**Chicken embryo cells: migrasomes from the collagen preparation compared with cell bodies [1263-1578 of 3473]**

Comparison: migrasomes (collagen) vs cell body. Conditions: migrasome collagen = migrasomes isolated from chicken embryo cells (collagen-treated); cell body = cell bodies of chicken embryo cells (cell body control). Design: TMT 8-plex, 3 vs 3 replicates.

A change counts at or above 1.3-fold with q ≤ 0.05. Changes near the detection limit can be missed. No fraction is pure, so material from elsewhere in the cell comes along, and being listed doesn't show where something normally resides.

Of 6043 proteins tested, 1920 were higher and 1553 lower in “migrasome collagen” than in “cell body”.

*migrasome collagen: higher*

| Gene | Protein name | Fold | q |
| --- | --- | --- | --- |
| LOC107050717 | Uncharacterized protein | 2.8x | 0.0002 |
| C26H6orf89 | C6orf89 homolog | 2.8x | 0.0004 |
| PDIA3 | Protein disulfide-isomerase A3 | 2.8x | 0.0002 |
| DHRS7B | Uncharacterized protein | 2.8x | 7e-05 |
| RHCE | Ammonium_transp domain-containing protein | 2.8x | 0.002 |
| TMTC1 | Dolichyl-phosphate-mannose--protein mannosyltransferase | 2.8x | 0.0006 |
| VDAC3 | Voltage-dependent anion-selective channel protein 3 | 2.8x | 4e-05 |
| A0A3Q3ACI5 | Inhibitor_I29 domain-containing protein | 2.8x | 9e-05 |
| NDST1 | [Heparan sulfate]-glucosamine N-sulfotransferase | 2.8x | 0.0002 |
| GXYLT1 | Glucoside xylosyltransferase 1 | 2.8x | 0.001 |
| LOC423110 | Rab-GAP TBC domain-containing protein | 2.8x | 0.0008 |
| MANF | Uncharacterized protein | 2.8x | 6e-05 |
| DNAJC3 | DnaJ homolog subfamily C member 3 | 2.8x | 8e-05 |
| MSRB3 | Peptide-methionine (R)-S-oxide reductase | 2.8x | 0.0002 |
| GPC2 | Uncharacterized protein | 2.8x | 0.0001 |
| ILDR2 | Ig-like domain-containing protein | 2.8x | 0.0003 |
| PXDNL | Peroxidase | 2.8x | 0.001 |
| DAG1 | Alpha-dystroglycan | 2.8x | 0.01 |
| CR1L | Uncharacterized protein | 2.8x | 0.0002 |
| CNPY2 | Saposin B-type domain-containing protein | 2.8x | 0.0002 |
| FUCA2 | Alpha-L-fucosidase | 2.8x | 5e-05 |
| PLXNA1 | Sema domain-containing protein | 2.8x | 0.0002 |
| ERAP1 | Aminopeptidase | 2.7x | 4e-05 |
| PIGT | Uncharacterized protein | 2.7x | 0.0001 |
| COL6A2 | Collagen alpha-2(VI) chain | 2.7x | 0.0002 |
| P4HB | Protein disulfide-isomerase | 2.7x | 4e-05 |
| ADGRL4 | Uncharacterized protein | 2.7x | 0.0002 |
| TMCO3 | Na_H_Exchanger domain-containing protein | 2.7x | 0.001 |
| MESDC2 | LDLR chaperone MESD | 2.7x | 0.004 |
| LOC425607 | Uncharacterized protein | 2.7x | 0.0001 |
| NAAA | Uncharacterized protein | 2.7x | 0.0009 |
| KIAA0100 | Fmp27_GFWDK domain-containing protein | 2.7x | 4e-05 |
| TMEM131 | Uncharacterized protein | 2.7x | 0.0006 |
| PCDH18 | Uncharacterized protein | 2.7x | 0.001 |
| EPHB2 | Receptor protein-tyrosine kinase | 2.7x | 0.0001 |
| FZD3 | Frizzled-3 | 2.7x | 0.0008 |
| PTGFRN | Uncharacterized protein | 2.7x | 0.0002 |
| PDIA6 | Uncharacterized protein | 2.7x | 0.001 |
| LOC416755 | Uncharacterized protein | 2.7x | 0.001 |
| TMEM259 | Uncharacterized protein | 2.7x | 0.002 |
| F1NG94 | Uncharacterized protein | 2.7x | 9e-05 |
| SUCO | SUN domain-containing protein | 2.7x | 7e-05 |
| ITGA7 | Integrin_alpha2 domain-containing protein | 2.7x | 9e-05 |
| HEXA | Beta-N-acetylhexosaminidase | 2.7x | 4e-05 |
| SLC25A17 | Uncharacterized protein | 2.7x | 5e-05 |
| CHPF | Hexosyltransferase | 2.7x | 0.0001 |
| FCER2 | C-type lectin domain-containing protein | 2.7x | 0.003 |
| CADM2 | Uncharacterized protein | 2.7x | 0.005 |
| TCIRG1 | V-type proton ATPase subunit a | 2.7x | 0.0002 |
| MGAT5 | Alpha-1,6-mannosyl-glycoprotein 6-beta-N-acetylglucosaminyltransferase | 2.7x | 0.0001 |
| RETSAT | Uncharacterized protein | 2.7x | 0.0006 |
| ALG8 | Alpha-1,3-glucosyltransferase | 2.7x | 0.0006 |
| FAM234B | Protein FAM234B | 2.7x | 0.004 |
| TGFBR2 | Serine/threonine-protein kinase receptor | 2.7x | 0.0006 |
| RAP1A | Uncharacterized protein | 2.7x | 4e-05 |
| HYOU1 | Hypoxia up-regulated protein 1 | 2.7x | 0.0002 |
| GCNT1 | Uncharacterized protein | 2.7x | 8e-05 |
| HAPLN3 | Uncharacterized protein | 2.7x | 0.01 |
| FAM171A1 | Uncharacterized protein | 2.7x | 0.0009 |
| WBSCR17 | Polypeptide N-acetylgalactosaminyltransferase | 2.7x | 0.0005 |
| OSTM1 | Uncharacterized protein | 2.7x | 0.001 |
| SDF2L1 | Uncharacterized protein | 2.7x | 0.0002 |
| RALA | Small monomeric GTPase | 2.7x | 7e-05 |
| DERL1 | Derlin | 2.7x | 0.0001 |
| DNAJB11 | J domain-containing protein | 2.7x | 0.001 |
| LRRC8D | Pannexin_like domain-containing protein | 2.7x | 4e-05 |
| SORL1 | Low-density lipoprotein receptor relative with 11 ligand-binding repeats | 2.7x | 0.004 |
| PTPRA | Protein-tyrosine-phosphatase | 2.7x | 0.0001 |
| ARL15 | Uncharacterized protein | 2.7x | 5e-05 |
| EDEM2 | alpha-1,2-Mannosidase | 2.7x | 0.0002 |
| NAGPA | EGF-like domain-containing protein | 2.7x | 0.003 |
| RARRES2 | Chemerin | 2.7x | 0.0003 |
| C1GALT1C1 | Uncharacterized protein | 2.7x | 4e-05 |
| CYB5R2 | NADH-cytochrome b5 reductase | 2.7x | 0.0003 |
| MYO1B | Uncharacterized protein | 2.7x | 5e-05 |
| ADAM9 | Uncharacterized protein | 2.7x | 0.0005 |
| KEL | Uncharacterized protein | 2.7x | 0.02 |
| VCAN | Versican core protein | 2.7x | 0.0003 |
| VLDLR | Very low-density lipoprotein receptor | 2.6x | 0.0002 |
| EDNRB | Endothelin receptor non-selective type | 2.6x | 0.0002 |
| CLMP | Uncharacterized protein | 2.6x | 5e-05 |
| CD9 | Tetraspanin | 2.6x | 0.0009 |
| RAB8B | Uncharacterized protein | 2.6x | 0.004 |
| ENTPD5 | Ectonucleoside triphosphate diphosphohydrolase 5 | 2.6x | 0.001 |
| LOC107054488 | Uncharacterized protein | 2.6x | 0.001 |
| DEGS1 | Sphingolipid delta(4)-desaturase DES1 | 2.6x | 0.03 |
| E1BYL1 | Uncharacterized protein | 2.6x | 0.0002 |
| ARVCF | Uncharacterized protein | 2.6x | 0.0002 |
| HSPA5 | Endoplasmic reticulum chaperone BiP | 2.6x | 0.0002 |
| GALNS | Chondroitinsulfatase | 2.6x | 0.0001 |
| ABCC9 | Uncharacterized protein | 2.6x | 9e-05 |
| SLC37A4 | MFS domain-containing protein | 2.6x | 7e-05 |
| ERP29 | Endoplasmic reticulum resident protein 29 | 2.6x | 0.0001 |
| CALCRL | Calcitonin gene-related peptide type 1 receptor | 2.6x | 0.004 |
| DHRSX | Uncharacterized protein | 2.6x | 0.0001 |
| ST3GAL6 | Uncharacterized protein | 2.6x | 0.001 |
| RFTN2 | Uncharacterized protein | 2.6x | 0.0005 |
| LOC112532301 | YrdC-like domain-containing protein | 2.6x | 0.0009 |
| CERS2 | Uncharacterized protein | 2.6x | 8e-05 |
| PECR | Uncharacterized protein | 2.6x | 5e-05 |
| GALNT16 | Polypeptide N-acetylgalactosaminyltransferase | 2.6x | 0.0002 |
| A0A1D5NXZ5 | 4_1_CTD domain-containing protein | 2.6x | 0.0005 |
| RPL13 | 60S ribosomal protein L13 | 2.6x | 4e-05 |
| MPP6 | Uncharacterized protein | 2.6x | 0.001 |
| B4GALT3 | Uncharacterized protein | 2.6x | 0.0002 |
| ITGAD | VWFA domain-containing protein | 2.6x | 0.004 |
| ABHD13 | Protein ABHD13 | 2.6x | 0.001 |
| PCYOX1L | Prenylcys_lyase domain-containing protein | 2.6x | 0.0006 |
| SDK1 | Protein sidekick-1 | 2.6x | 0.0005 |
| RASA3 | Uncharacterized protein | 2.6x | 5e-05 |
| CCDC134 | Uncharacterized protein | 2.6x | 5e-05 |
| DNAJB14 | J domain-containing protein | 2.6x | 0.008 |
| PTPRG | Protein-tyrosine-phosphatase | 2.6x | 0.003 |
| PARP16 |  | 2.6x | 5e-05 |
| MGAM | P-type domain-containing protein | 2.6x | 0.0004 |
| C8H1ORF21 | Chromosome 1 open reading frame 21 | 2.6x | 0.0001 |
| CTSD | Cathepsin D | 2.6x | 4e-05 |
| NOTCH1 | Neurogenic locus notch homolog protein 1 | 2.6x | 0.004 |
| TXNDC12 | Thioredoxin domain-containing protein 12 | 2.6x | 7e-05 |
| PDIA4 | Protein disulfide-isomerase A4 | 2.6x | 0.0003 |
| TMEM175 | Endosomal/lysosomal proton channel TMEM175 | 2.6x | 0.002 |
| CANT1 | Uncharacterized protein | 2.6x | 5e-05 |
| CCPG1 | Cell cycle progression protein 1 | 2.6x | 8e-05 |
| TSPAN14 | Tetraspanin | 2.6x | 0.0002 |
| gp130 | Glycoprotein 130 | 2.6x | 0.0009 |
| LTBP1 | Uncharacterized protein | 2.6x | 0.0008 |
| CNPY3 | DUF3456 domain-containing protein | 2.6x | 0.0002 |
| AOAH | Saposin B-type domain-containing protein | 2.6x | 8e-05 |
| TCN2 | DUF4430 domain-containing protein | 2.6x | 0.0007 |
| ATP6AP1 | Uncharacterized protein | 2.6x | 0.0001 |
| ATP11C | Phospholipid-transporting ATPase | 2.6x | 0.0001 |
| ATP6V0A1 | V-type proton ATPase 116 kDa subunit a 1 | 2.6x | 0.0002 |
| TOR1B | Torsin family 1 member B | 2.6x | 0.002 |
| A0A1D5PNX5 | Granulin precursor | 2.6x | 0.0003 |
| TENM4 | Uncharacterized protein | 2.6x | 0.0007 |
| NRAS | GTPase NRas | 2.6x | 0.0002 |
| AGRN | Agrin | 2.6x | 0.0008 |
| ITGB2 | Integrin beta | 2.6x | 0.003 |
| P23668 | 16 kDa beta-galactoside-binding lectin | 2.6x | 6e-05 |
| CYP3A4 | Uncharacterized protein | 2.6x | 4e-05 |
| ZDHHC6 | Palmitoyltransferase | 2.6x | 0.0002 |
| CHST7 | Sulfotransferase | 2.6x | 0.008 |
| OGFOD3 | Fe2OG dioxygenase domain-containing protein | 2.6x | 0.0002 |
| VANGL1 | Vang-like protein | 2.6x | 0.001 |
| MBOAT1 | Uncharacterized protein | 2.6x | 0.003 |
| CWH43 | Uncharacterized protein | 2.6x | 0.0001 |
| CHID1 | Glyco_18 domain-containing protein | 2.6x | 5e-05 |
| UGGT1 | Uncharacterized protein | 2.6x | 4e-05 |
| SDF2 | Uncharacterized protein | 2.6x | 0.001 |
| P02127 | Hemoglobin subunit rho | 2.6x | 8e-05 |
| NDST2 | [Heparan sulfate]-glucosamine N-sulfotransferase | 2.6x | 0.02 |
| GPR89A | Uncharacterized protein | 2.6x | 0.0001 |
| COLEC11 | Collectin-11 | 2.6x | 0.007 |
| LY75 | Uncharacterized protein | 2.6x | 0.004 |
| IDUA | Uncharacterized protein | 2.6x | 0.002 |
| ITPR1 | Uncharacterized protein | 2.6x | 0.0002 |
| ANO6 | Anoctamin | 2.6x | 8e-05 |
| CCDC47 | Coiled-coil domain-containing protein 47 | 2.5x | 0.0002 |

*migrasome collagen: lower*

| Symbol | Description | Fold | q |
| --- | --- | --- | --- |
| PUM1 | Pumilio homolog 1 | 1.8x | 0.0002 |
| A0A1D5P5W8 | Uncharacterized protein | 1.8x | 0.0002 |
| AK3 | GTP:AMP phosphotransferase AK3, mitochondrial | 1.8x | 0.0002 |
| PABPC1 | Polyadenylate-binding protein | 1.8x | 0.001 |
| BCAR3 | GCS light chain | 1.8x | 0.02 |
| TJP2 | Uncharacterized protein | 1.8x | 0.0001 |
| A0A1D5NWV2 | PTB domain-containing protein | 1.8x | 0.003 |
| ANTXRL | VWFA domain-containing protein | 1.8x | 0.02 |
| ENGASE | Cytosolic endo-beta-N-acetylglucosaminidase | 1.8x | 0.008 |
| PPIE | Peptidyl-prolyl cis-trans isomerase E | 1.8x | 0.0001 |
| FAM98B | Uncharacterized protein | 1.8x | 0.02 |
| IRF2BP2 | IRF-2BP1_2 domain-containing protein | 1.8x | 0.008 |
| PGP | Glycerol-3-phosphate phosphatase | 1.8x | 0.0003 |
| A0A3Q2UFU4 | Uncharacterized protein | 1.8x | 0.006 |
| HMG20A | High mobility group protein 20A | 1.8x | 0.003 |
| SCD | FA_desaturase domain-containing protein | 1.8x | 0.03 |
| FAM120B | XPG_I_2 domain-containing protein | 1.8x | 0.004 |
| SULT1B1 | Sulfotransferase 1B1 | 1.8x | 0.0005 |
| PRRC2C | BAT2_N domain-containing protein | 1.8x | 7e-05 |
| UBE2I | SUMO-conjugating enzyme UBC9 | 1.8x | 0.0007 |
| MIF | Macrophage migration inhibitory factor | 1.8x | 0.002 |
| NOL6 | Nucleolar protein 6 | 1.8x | 0.0002 |
| CXorf23 | BCLAF1 and THRAP3 family member 3 | 1.8x | 0.0005 |
| DEK | SAP domain-containing protein | 1.8x | 6e-05 |
| FUBP1 | Uncharacterized protein | 1.8x | 0.0002 |
| POLR2D | RPOL4c domain-containing protein | 1.8x | 0.002 |
| ZC3H18 | Uncharacterized protein | 1.8x | 0.01 |
| RREB1 | Ras-responsive element-binding protein 1 | 1.8x | 0.004 |
| KDM4A | [Histone H3]-trimethyl-L-lysine(9) demethylase | 1.8x | 0.0002 |
| PWP2 | Uncharacterized protein | 1.8x | 0.03 |
| FHOD1 | Uncharacterized protein | 1.8x | 0.002 |
| S100A11 | Protein S100-A11 | 1.8x | 0.04 |
| SSRP1 | FACT complex subunit SSRP1 | 1.8x | 0.0008 |
| CSTF1 | WD_REPEATS_REGION domain-containing protein | 1.8x | 0.0005 |
| DDX3X | RNA helicase | 1.8x | 0.0005 |
| NANS | AFP-like domain-containing protein | 1.8x | 0.003 |
| RBM15B | Uncharacterized protein | 1.8x | 0.002 |
| RBM17 | G-patch domain-containing protein | 1.8x | 0.0002 |
| A0A3Q2UNJ8 | Uncharacterized protein | 1.8x | 0.009 |
| XPO4 | Exportin-4 | 1.8x | 0.0002 |
| ARFIP2 | AH domain-containing protein | 1.8x | 0.04 |
| NTMT1 | Uncharacterized protein | 1.8x | 0.0002 |
| THOC1 | Death domain-containing protein | 1.8x | 0.0001 |
| TMA16 | Translation machinery-associated protein 16 | 1.8x | 0.02 |
| NUP93 | Nuclear pore complex protein Nup93 | 1.8x | 0.007 |
| TPRKB | Uncharacterized protein | 1.8x | 0.0001 |
| TLK2 | Protein kinase domain-containing protein | 1.8x | 0.0003 |
| NFKB2 | Nuclear factor NF-kappa-B p100 subunit | 1.8x | 0.0002 |
| PLEKHA7 | PH domain-containing protein | 1.8x | 0.001 |
| XRCC6 | ATP-dependent DNA helicase 2 subunit 1 | 1.8x | 0.0001 |
| WDR4 | tRNA (guanine-N(7)-)-methyltransferase non-catalytic subunit WDR4 | 1.8x | 0.0002 |
| MAP2K3 | Protein kinase domain-containing protein | 1.8x | 0.0009 |
| SH2D4A | SH2 domain-containing protein | 1.8x | 0.05 |
| CCDC58 | Coiled-coil domain-containing protein 58 | 1.8x | 0.0002 |
| DDX24 | RNA helicase | 1.8x | 0.0002 |
| A0A1D5P670 | Pol_alpha_B_N domain-containing protein | 1.8x | 0.0001 |
| DMAP1 | DNA methyltransferase 1 associated protein 1 | 1.8x | 0.003 |
| GIGYF2 | GYF domain-containing protein | 1.8x | 0.0008 |
| PGM1 | Uncharacterized protein | 1.8x | 0.03 |
| CTNNBL1 | DUF1716 domain-containing protein | 1.8x | 0.001 |
| OGFOD1 | 2-oxoglutarate and iron-dependent oxygenase domain-containing protein 1 | 1.8x | 0.0009 |
| PMLL | Uncharacterized protein | 1.8x | 0.02 |
| RPS27A | Ubiquitin-ribosomal protein eS31 fusion protein | 1.8x | 0.009 |
| SAE1 | SUMO1 activating enzyme subunit 1 | 1.8x | 0.0002 |
| MAGOH | Protein mago nashi homolog | 1.8x | 0.001 |
| CWF19L1 | CwfJ_C_1 domain-containing protein | 1.8x | 0.008 |
| SUMO3 | Small ubiquitin-related modifier 3 | 1.8x | 0.003 |
| XRCC5 | X-ray repair cross-complementing protein 5 | 1.8x | 0.0002 |
| PHF2 | Uncharacterized protein | 1.8x | 0.004 |
| PDCD11 | Uncharacterized protein | 1.8x | 0.0003 |
| LZIC | Protein LZIC | 1.8x | 0.0002 |
| PTBP1 | Polypyrimidine tract-binding protein 1 | 1.8x | 0.005 |
| MAT2B | Methionine adenosyltransferase 2 subunit beta | 1.8x | 0.0002 |
| SRSF5 | Uncharacterized protein | 1.8x | 0.004 |
| CSTF3 | Suf domain-containing protein | 1.8x | 0.004 |
| HNRNPA1 | Helix-destabilizing protein | 1.8x | 0.03 |
| ACLY | ATP-citrate synthase | 1.8x | 0.008 |
| NUP37 | WD_REPEATS_REGION domain-containing protein | 1.8x | 0.0007 |
| DNAJC8 | J domain-containing protein | 1.8x | 0.0001 |
| A0A1D5PKN5 | Pleckstrin homology like domain family A member 1 | 1.8x | 0.01 |
| BYSL | Uncharacterized protein | 1.8x | 0.002 |
| BDH2 | Uncharacterized protein | 1.8x | 0.0002 |
| DDX47 | RNA helicase | 1.8x | 0.0001 |
| KTN1 | Kinectin | 1.8x | 0.02 |
| SART3 | Uncharacterized protein | 1.8x | 0.0003 |
| PPIG | PPIase cyclophilin-type domain-containing protein | 1.8x | 7e-05 |
| COBLL1 | Cobl domain-containing protein | 1.8x | 8e-05 |
| TXNDC17 | Thioredoxin domain-containing protein 17 | 1.8x | 0.001 |
| TCEA1 | Uncharacterized protein | 1.8x | 0.0001 |
| STRN | WD_REPEATS_REGION domain-containing protein | 1.8x | 0.0006 |
| MAT1A | S-adenosylmethionine synthase | 1.8x | 0.002 |
| BRDT | Uncharacterized protein | 1.8x | 0.004 |
| TRA2A | RRM domain-containing protein | 1.8x | 0.002 |
| A0A3Q2TZR3 | Uncharacterized protein | 1.8x | 0.004 |
| TNS4 | SH2 domain-containing protein | 1.8x | 0.0002 |
| DBI | Acyl-CoA-binding protein | 1.8x | 0.01 |
| NUBPL | Uncharacterized protein | 1.8x | 0.0002 |
| C20H20ORF112 | Uncharacterized protein | 1.8x | 0.001 |
| CLIC6 | Chloride intracellular channel protein | 1.8x | 0.04 |
| TIMMDC1 | Uncharacterized protein | 1.8x | 0.01 |
| CRYL1 | Uncharacterized protein | 1.8x | 8e-05 |
| CCDC43 | Coiled-coil domain-containing protein 43 | 1.8x | 0.0002 |
| ANP32E | Acidic leucine-rich nuclear phosphoprotein 32 family member E | 1.8x | 0.0008 |
| PMVK | Phosphomevalonate kinase | 1.8x | 0.002 |
| MTA2 | Uncharacterized protein | 1.8x | 0.0007 |
| UTP4 | WD_REPEATS_REGION domain-containing protein | 1.7x | 0.0002 |
| SFSWAP | Uncharacterized protein | 1.7x | 0.02 |
| A0A3Q2UEQ5 | Fission, mitochondrial 1 | 1.7x | 0.0004 |
| PCM1 | Pericentriolar material 1 protein | 1.7x | 0.004 |
| UBE2N | UBC core domain-containing protein | 1.7x | 0.0004 |
| MLLT1 | AHD domain-containing protein | 1.7x | 0.001 |
| MORF4L2 | MRG domain-containing protein | 1.7x | 0.0005 |
| A0A3Q2TWG2 | Helicase C-terminal domain-containing protein | 1.7x | 0.0008 |
| LOC420562 | Uncharacterized protein | 1.7x | 0.0002 |
| RRP1B | Uncharacterized protein | 1.7x | 0.001 |
| USP19 | Uncharacterized protein | 1.7x | 0.02 |
| DDX42 | RNA helicase | 1.7x | 0.0004 |
| C1D | Nuclear nucleic acid-binding protein C1D | 1.7x | 0.001 |
| PARD6B | PAR6B | 1.7x | 0.002 |
| MED10 | Mediator of RNA polymerase II transcription subunit 10 | 1.7x | 0.0009 |
| OSBPL2 | Oxysterol-binding protein | 1.7x | 0.0001 |
| POLR2K | Uncharacterized protein | 1.7x | 0.0004 |
| BAG3 | Uncharacterized protein | 1.7x | 0.008 |
| E1BSR5 | PWI domain-containing protein | 1.7x | 0.001 |
| DHDH | GFO_IDH_MocA domain-containing protein | 1.7x | 0.0002 |
| DHX15 | RNA helicase | 1.7x | 0.004 |
| FTSJ3 | pre-rRNA 2'-O-ribose RNA methyltransferase FTSJ3 | 1.7x | 0.01 |
| PRPF6 | PRP6 homolog | 1.7x | 0.0001 |
| SEC24B | Uncharacterized protein | 1.7x | 0.001 |
| ANXA8L1 | Annexin | 1.7x | 0.0005 |
| MVK | Mevalonate kinase | 1.7x | 0.0004 |
| SET | Uncharacterized protein | 1.7x | 0.02 |
| CHAF1B | Chromatin assembly factor 1 subunit B | 1.7x | 0.0003 |
| NUP85 | Nuclear pore complex protein Nup85 | 1.7x | 0.009 |
| SURF2 | Uncharacterized protein | 1.7x | 0.0005 |
| LAMA3 | Uncharacterized protein | 1.7x | 0.0009 |
| HN1L | Uncharacterized protein | 1.7x | 0.0006 |
| TAF15 | Uncharacterized protein | 1.7x | 0.01 |
| ZNF598 | RING-type E3 ubiquitin transferase | 1.7x | 0.0006 |
| SMARCA4 | Uncharacterized protein | 1.7x | 0.001 |
| EGLN1 | Uncharacterized protein | 1.7x | 0.002 |
| RCC2 | Uncharacterized protein | 1.7x | 0.0002 |
| CELF1 | CUGBP Elav-like family member 1 | 1.7x | 0.001 |
| DOCK8 | Uncharacterized protein | 1.7x | 0.004 |
| KRR1 | KRR1 small subunit processome component | 1.7x | 0.0003 |
| TCF25 | Uncharacterized protein | 1.7x | 0.02 |
| CDKN2AIP | Uncharacterized protein | 1.7x | 0.0009 |
| DPYSL3 | Amidohydro-rel domain-containing protein | 1.7x | 0.004 |
| BDH1A | Uncharacterized protein | 1.7x | 0.0004 |
| NUTF2 | NTF2 domain-containing protein | 1.7x | 0.0008 |
| UBE2D3 | UBC core domain-containing protein | 1.7x | 0.001 |
| DTD1 | D-aminoacyl-tRNA deacylase | 1.7x | 0.0003 |
| UBAP2L | UBA domain-containing protein | 1.7x | 0.01 |
| ZMYND8 | Uncharacterized protein | 1.7x | 0.02 |
| LOC100858460 | Uncharacterized protein | 1.7x | 0.0009 |
| ATXN2L | LsmAD domain-containing protein | 1.7x | 0.0002 |
| HTATSF1 | Uncharacterized protein | 1.7x | 0.0001 |
| ARID2 | Uncharacterized protein | 1.7x | 0.0005 |